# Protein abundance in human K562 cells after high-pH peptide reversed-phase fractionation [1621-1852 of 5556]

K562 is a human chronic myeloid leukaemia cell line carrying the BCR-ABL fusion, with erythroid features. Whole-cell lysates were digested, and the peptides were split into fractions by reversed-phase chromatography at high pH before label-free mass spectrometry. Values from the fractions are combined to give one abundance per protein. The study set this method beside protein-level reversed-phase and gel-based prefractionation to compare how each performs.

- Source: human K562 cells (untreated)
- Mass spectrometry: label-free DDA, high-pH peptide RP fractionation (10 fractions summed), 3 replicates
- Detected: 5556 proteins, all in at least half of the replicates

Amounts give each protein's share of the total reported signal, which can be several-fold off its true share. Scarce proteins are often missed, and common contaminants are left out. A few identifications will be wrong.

- PSMB4 Proteasome subunit beta type-4: 96 ppm
- LYPLAL1 Lysophospholipase-like protein 1: 96 ppm
- MORC3 MORC family CW-type zinc finger protein 3: 96 ppm
- ARPC5L Actin-related protein 2/3 complex subunit 5-like protein: 96 ppm
- ATP5MG ATP synthase F(0) complex subunit g, mitochondrial: 96 ppm
- BCS1L Mitochondrial chaperone BCS1: 96 ppm
- PPP1R12A Protein phosphatase 1 regulatory subunit 12A: 95 ppm
- MAPK14 Mitogen-activated protein kinase 14: 95 ppm
- PRKACA cAMP-dependent protein kinase catalytic subunit alpha: 95 ppm
- UBE2S Ubiquitin-conjugating enzyme E2 S: 95 ppm
- SAP30BP SAP30-binding protein: 95 ppm
- CUL3 Cullin-3: 95 ppm
- MYCBP c-Myc-binding protein: 95 ppm
- VTA1 Vacuolar protein sorting-associated protein VTA1 homolog: 95 ppm
- HGS Hepatocyte growth factor-regulated tyrosine kinase substrate: 95 ppm
- NDUFA9 NADH dehydrogenase [ubiquinone] 1 alpha subcomplex subunit 9, mitochondrial: 95 ppm
- WDR44 WD repeat-containing protein 44: 95 ppm
- LARP4 La-related protein 4: 95 ppm
- TSNAX Translin-associated protein X: 95 ppm
- PUS1 Pseudouridylate synthase 1 homolog: 95 ppm
- GTF2E1 General transcription factor IIE subunit 1: 94 ppm
- TUBB2A Tubulin beta-2A chain: 94 ppm
- EHMT2 Histone-lysine N-methyltransferase EHMT2: 94 ppm
- SCFD2 Sec1 family domain-containing protein 2: 94 ppm
- TFG Protein TFG: 94 ppm
- CCDC47 PAT complex subunit CCDC47: 94 ppm
- SAMHD1 Deoxynucleoside triphosphate triphosphohydrolase SAMHD1: 94 ppm
- SAAL1 Protein SAAL1: 94 ppm
- GTF3C4 General transcription factor 3C polypeptide 4: 94 ppm
- FABP5 Fatty acid-binding protein 5: 94 ppm
- ATP6V0A1 V-type proton ATPase 116 kDa subunit a 1: 94 ppm
- CRNKL1 Crooked neck-like protein 1: 94 ppm
- PEPD Xaa-Pro dipeptidase: 94 ppm
- GPS1 COP9 signalosome complex subunit 1: 94 ppm
- MFN2 Mitofusin-2: 94 ppm
- ATP6V0D1 V-type proton ATPase subunit d 1: 94 ppm
- IDI1 Isopentenyl-diphosphate Delta-isomerase 1: 94 ppm
- RPL29 Large ribosomal subunit protein eL29: 94 ppm
- GTSF1 Gametocyte-specific factor 1: 94 ppm
- EXOSC6 Exosome complex component MTR3: 94 ppm
- GPX4 Phospholipid hydroperoxide glutathione peroxidase GPX4: 94 ppm
- MRE11 Double-strand break repair protein MRE11: 94 ppm
- DDT D-dopachrome decarboxylase: 94 ppm
- SEPTIN8 Septin-8: 94 ppm
- SURF6 Surfeit locus protein 6: 94 ppm
- RPIA Ribose-5-phosphate isomerase: 94 ppm
- COPZ1 Coatomer subunit zeta-1: 93 ppm
- SLC25A10 Mitochondrial dicarboxylate carrier: 93 ppm
- RPL14 Large ribosomal subunit protein eL14: 93 ppm
- CTNNBL1 Beta-catenin-like protein 1: 93 ppm
- PAAF1 Proteasomal ATPase-associated factor 1: 93 ppm
- FARS2 Phenylalanine--tRNA ligase, mitochondrial: 93 ppm
- PDXDC1 Pyridoxal-dependent decarboxylase domain-containing protein 1: 93 ppm
- TRMT112 Multifunctional methyltransferase subunit TRM112-like protein: 93 ppm
- NUP43 Nucleoporin Nup43: 93 ppm
- RANBP9 Ran-binding protein 9: 93 ppm
- BTF3L4 Transcription factor BTF3 homolog 4: 93 ppm
- PQBP1 Polyglutamine-binding protein 1: 93 ppm
- KTI12 Protein KTI12 homolog: 93 ppm
- SELENBP1 Methanethiol oxidase: 93 ppm
- PRKCD Protein kinase C delta type: 93 ppm
- NLRP2 NACHT, LRR and PYD domains-containing protein 2: 93 ppm
- PRPF38A Pre-mRNA-splicing factor 38A: 93 ppm
- BAG3 BAG family molecular chaperone regulator 3: 93 ppm
- ACO1 Cytoplasmic aconitate hydratase: 93 ppm
- TRMT1L tRNA (guanine(27)-N(2))-dimethyltransferase: 93 ppm
- ELP3 Elongator complex protein 3: 92 ppm
- CAMK2G Calcium/calmodulin-dependent protein kinase type II subunit gamma: 92 ppm
- RBM27 RNA-binding protein 27: 92 ppm
- CAST Calpastatin: 92 ppm
- TECR Very-long-chain enoyl-CoA reductase: 92 ppm
- AP1B1 AP-1 complex subunit beta-1: 92 ppm
- AATF Protein AATF: 92 ppm
- CHTF18 Chromosome transmission fidelity protein 18 homolog: 91 ppm
- REXO4 RNA exonuclease 4: 91 ppm
- KIF21A Kinesin-like protein KIF21A: 91 ppm
- DCTPP1 dCTP pyrophosphatase 1: 91 ppm
- ARIH1 E3 ubiquitin-protein ligase ARIH1: 91 ppm
- SEC23B Protein transport protein Sec23B: 91 ppm
- UBQLN1 Ubiquilin-1: 91 ppm
- NDUFS3 NADH dehydrogenase [ubiquinone] iron-sulfur protein 3, mitochondrial: 91 ppm
- RRP15 RRP15-like protein: 91 ppm
- FKBP1A Peptidyl-prolyl cis-trans isomerase FKBP1A: 91 ppm
- POLE DNA polymerase epsilon catalytic subunit A: 91 ppm
- GSE1 Genetic suppressor element 1: 91 ppm
- RRP9 U3 small nucleolar RNA-interacting protein 2: 91 ppm
- UQCRB Cytochrome b-c1 complex subunit 7: 91 ppm
- YTHDC2 3'-5' RNA helicase YTHDC2: 91 ppm
- STX3 Syntaxin-3: 91 ppm
- GMFG Glia maturation factor gamma: 91 ppm
- SETD2 Histone-lysine N-methyltransferase SETD2: 90 ppm
- PML Protein PML: 90 ppm
- LUC7L3 Luc7-like protein 3: 90 ppm
- OGDH 2-oxoglutarate dehydrogenase complex component E1: 90 ppm
- PACSIN2 Protein kinase C and casein kinase substrate in neurons protein 2: 90 ppm
- BROX BRO1 domain-containing protein BROX: 90 ppm
- HNRNPLL Heterogeneous nuclear ribonucleoprotein L-like: 90 ppm
- CYRIB CYFIP-related Rac1 interactor B: 90 ppm
- NVL Nuclear valosin-containing protein-like: 90 ppm
- CDC23 Cell division cycle protein 23 homolog: 89 ppm
- SF3B6 Splicing factor 3B subunit 6: 89 ppm
- EFHD2 EF-hand domain-containing protein D2: 89 ppm
- AK3 GTP:AMP phosphotransferase AK3, mitochondrial: 89 ppm
- RBM17 Splicing factor 45: 89 ppm
- INPPL1 Phosphatidylinositol 3,4,5-trisphosphate 5-phosphatase 2: 89 ppm
- TIMM13 Mitochondrial import inner membrane translocase subunit Tim13: 89 ppm
- PPP4R3B Serine/threonine-protein phosphatase 4 regulatory subunit 3B: 89 ppm
- PPIG Peptidyl-prolyl cis-trans isomerase G: 89 ppm
- POLD3 DNA polymerase delta subunit 3: 89 ppm
- SYAP1 Synapse-associated protein 1: 89 ppm
- CLPB Mitochondrial disaggregase: 89 ppm
- PMS2 Mismatch repair endonuclease PMS2: 89 ppm
- POLR3A DNA-directed RNA polymerase III subunit RPC1: 89 ppm
- DDX47 Probable ATP-dependent RNA helicase DDX47: 88 ppm
- PAK1IP1 p21-activated protein kinase-interacting protein 1: 88 ppm
- PTGES2 Prostaglandin E synthase 2: 88 ppm
- SCAF11 Protein SCAF11: 88 ppm
- EDC3 Enhancer of mRNA-decapping protein 3: 88 ppm
- USP42 Ubiquitin carboxyl-terminal hydrolase 42: 88 ppm
- NIPBL Nipped-B-like protein: 88 ppm
- MBNL1 Muscleblind-like protein 1: 88 ppm
- ARID3A AT-rich interactive domain-containing protein 3A: 88 ppm
- CTNNA1 Catenin alpha-1: 88 ppm
- SNX27 Sorting nexin-27: 88 ppm
- LRRC40 Leucine-rich repeat-containing protein 40: 88 ppm
- EIF2AK2 Interferon-induced, double-stranded RNA-activated protein kinase: 87 ppm
- DCAF7 DDB1- and CUL4-associated factor 7: 87 ppm
- NIPSNAP2 Protein NipSnap homolog 2: 87 ppm
- LARP4B La-related protein 4B: 87 ppm
- AHCTF1 Protein ELYS: 87 ppm
- EXOSC2 Exosome complex component RRP4: 87 ppm
- RMDN3 Regulator of microtubule dynamics protein 3: 87 ppm
- ECD Protein ecdysoneless homolog: 87 ppm
- URI1 Unconventional prefoldin RPB5 interactor 1: 87 ppm
- MRPL1 Large ribosomal subunit protein uL1m: 87 ppm
- LSM14A Protein LSM14 homolog A: 87 ppm
- ZMYM3 Zinc finger MYM-type protein 3: 87 ppm
- SH3BGRL Adapter SH3BGRL: 87 ppm
- COX6B1 Cytochrome c oxidase subunit 6B1: 87 ppm
- WIZ Protein Wiz: 87 ppm
- MAGED2 Melanoma-associated antigen D2: 87 ppm
- NCK1 SH2/SH3 adapter protein NCK1: 87 ppm
- FRG1 Protein FRG1: 87 ppm
- MAGEC1 Melanoma-associated antigen C1: 87 ppm
- ZC3HC1 Zinc finger C3HC-type protein 1: 86 ppm
- KEAP1 Kelch-like ECH-associated protein 1: 86 ppm
- SEC16A Protein transport protein Sec16A: 86 ppm
- GMPR GMP reductase 1: 86 ppm
- MRPL15 Large ribosomal subunit protein uL15m: 86 ppm
- QKI KH domain-containing RNA-binding protein QKI: 86 ppm
- PPP6C Serine/threonine-protein phosphatase 6 catalytic subunit: 86 ppm
- PCYT1A Choline-phosphate cytidylyltransferase A: 86 ppm
- ESF1 ESF1 homolog: 86 ppm
- PSME2 Proteasome activator complex subunit 2: 86 ppm
- RAB2A Ras-related protein Rab-2A: 86 ppm
- RCOR1 REST corepressor 1: 86 ppm
- BCCIP BRCA2 and CDKN1A-interacting protein: 85 ppm
- ATG3 Ubiquitin-like-conjugating enzyme ATG3: 85 ppm
- DIAPH3 Protein diaphanous homolog 3: 85 ppm
- PWP1 Periodic tryptophan protein 1 homolog: 85 ppm
- PALS2 Protein PALS2: 85 ppm
- BCR Breakpoint cluster region protein: 85 ppm
- NCAPD3 Condensin-2 complex subunit D3: 85 ppm
- COPS3 COP9 signalosome complex subunit 3: 85 ppm
- PCK2 Phosphoenolpyruvate carboxykinase [GTP], mitochondrial: 85 ppm
- CCDC86 Coiled-coil domain-containing protein 86: 85 ppm
- CHAF1B Chromatin assembly factor 1 subunit B: 85 ppm
- CISD1 CDGSH iron-sulfur domain-containing protein 1: 85 ppm
- LZIC Protein LZIC: 85 ppm
- KRI1 Protein KRI1 homolog: 85 ppm
- HDAC6 Protein deacetylase HDAC6: 85 ppm
- MRPS9 Small ribosomal subunit protein uS9m: 85 ppm
- ZNHIT3 Zinc finger HIT domain-containing protein 3: 85 ppm
- COPS4 COP9 signalosome complex subunit 4: 85 ppm
- CLIC6 Chloride intracellular channel protein 6: 85 ppm
- NDUFA4 Cytochrome c oxidase subunit NDUFA4: 84 ppm
- PIK3CG Phosphatidylinositol 4,5-bisphosphate 3-kinase catalytic subunit gamma isoform: 84 ppm
- RRP1 Ribosomal RNA processing protein 1 homolog A: 84 ppm
- GIPC1 PDZ domain-containing protein GIPC1: 84 ppm
- PFKFB4 6-phosphofructo-2-kinase/fructose-2,6-bisphosphatase 4: 84 ppm
- ZPR1 Zinc finger protein ZPR1: 84 ppm
- RDH13 Retinol dehydrogenase 13: 84 ppm
- MRPS16 Small ribosomal subunit protein bS16m: 84 ppm
- GLUL Glutamine synthetase: 84 ppm
- CKS2 Cyclin-dependent kinases regulatory subunit 2: 84 ppm
- ENSA Alpha-endosulfine: 84 ppm
- EXOSC3 Exosome complex component RRP40: 84 ppm
- POLR2C DNA-directed RNA polymerase II subunit RPB3: 84 ppm
- GCLM Glutamate--cysteine ligase regulatory subunit: 84 ppm
- RNF213 E3 ubiquitin-protein ligase RNF213: 84 ppm
- CHAF1A Chromatin assembly factor 1 subunit A: 84 ppm
- GALNT5 Polypeptide N-acetylgalactosaminyltransferase 5: 84 ppm
- AP3M1 AP-3 complex subunit mu-1: 83 ppm
- BCAT2 Branched-chain-amino-acid aminotransferase, mitochondrial: 83 ppm
- TRMT6 tRNA (adenine(58)-N(1))-methyltransferase non-catalytic subunit TRM6: 83 ppm
- HDGFL2 Hepatoma-derived growth factor-related protein 2: 83 ppm
- PPP2R1B Serine/threonine-protein phosphatase 2A 65 kDa regulatory subunit A beta isoform: 83 ppm
- LACTB2 Endoribonuclease LACTB2: 83 ppm
- CDC40 Pre-mRNA-processing factor 17: 83 ppm
- TFB2M Dimethyladenosine transferase 2, mitochondrial: 83 ppm
- ATP6V1H V-type proton ATPase subunit H: 83 ppm
- SEPHS1 Selenide, water dikinase 1: 83 ppm
- DOCK11 Dedicator of cytokinesis protein 11: 83 ppm
- FDPS Farnesyl pyrophosphate synthase: 83 ppm
- CNP 2',3'-cyclic-nucleotide 3'-phosphodiesterase: 83 ppm
- YKT6 Synaptobrevin homolog YKT6: 83 ppm
- GALNT2 Polypeptide N-acetylgalactosaminyltransferase 2: 83 ppm
- NCAPG2 Condensin-2 complex subunit G2: 83 ppm
- HTATSF1 17S U2 SnRNP complex component HTATSF1: 83 ppm
- MRPL45 Large ribosomal subunit protein mL45: 83 ppm
- FKBP3 Peptidyl-prolyl cis-trans isomerase FKBP3: 83 ppm
- ATP5IF1 ATPase inhibitor, mitochondrial: 82 ppm
- IGF2BP2 Insulin-like growth factor 2 mRNA-binding protein 2: 82 ppm
- ANKRD17 Ankyrin repeat domain-containing protein 17: 82 ppm
- THADA tRNA (32-2'-O)-methyltransferase regulator THADA: 82 ppm
- SFSWAP Splicing factor, suppressor of white-apricot homolog: 82 ppm
- AIP AH receptor-interacting protein: 82 ppm
- CNPY2 Protein canopy homolog 2: 82 ppm
- CNOT9 CCR4-NOT transcription complex subunit 9: 82 ppm
- EXOC2 Exocyst complex component 2: 82 ppm
- RELA Transcription factor p65: 82 ppm
- GOLGA2 Golgin subfamily A member 2: 82 ppm
- SIN3A Paired amphipathic helix protein Sin3a: 82 ppm
- PLOD3 Multifunctional procollagen lysine hydroxylase and glycosyltransferase LH3: 82 ppm
- BLOC1S3 Biogenesis of lysosome-related organelles complex 1 subunit 3: 82 ppm
- YRDC Threonylcarbamoyl-AMP synthase: 82 ppm
- CDCA2 Cell division cycle-associated protein 2: 82 ppm
- ENY2 Transcription and mRNA export factor ENY2: 82 ppm
- MOB1B MOB kinase activator 1B: 82 ppm
- ALDH1A1 Aldehyde dehydrogenase 1A1: 81 ppm
- UBE4B Ubiquitin conjugation factor E4 B: 81 ppm
- FIP1L1 Pre-mRNA 3'-end-processing factor FIP1: 81 ppm